**Pramel29 PRAME like 29, Mus musculus [A2A958]**

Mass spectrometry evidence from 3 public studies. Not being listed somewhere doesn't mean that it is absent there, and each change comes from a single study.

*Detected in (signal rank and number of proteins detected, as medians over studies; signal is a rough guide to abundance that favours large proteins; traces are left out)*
- oocytes and preimplantation embryos	rank 300 of 2600 (1 study)
- full-grown oocytes	rank 560 of 4200 (1 study)
- morula	rank 1200 of 3300 (1 study)
- mini-oocytes	rank 4200 of 6000 (1 study)

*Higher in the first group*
- oocytes isolated from mouse ovaries; postnatal day 5 vs day 2: quantified only in P5 (n=6)
- oocytes isolated from mouse ovaries; postnatal day 10 vs day 5: 3.5× (n=6)
- oocytes isolated from mouse ovaries; postnatal day 15 vs day 10: 4.3× (n=6)

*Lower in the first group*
- oocyte-like cells (mini-oocytes) induced in culture from mouse embryonic stem cells vs fully grown oocytes collected from ovaries of mice; 4F mini-oocytes (day 21) vs in vivo fully grown oocytes: 51× (n=3)
- oocyte-like cells (mini-oocytes) induced in culture from mouse embryonic stem cells vs fully grown oocytes collected from ovaries of mice; 8F mini-oocytes (day 21) vs in vivo fully grown oocytes: 35× (n=3)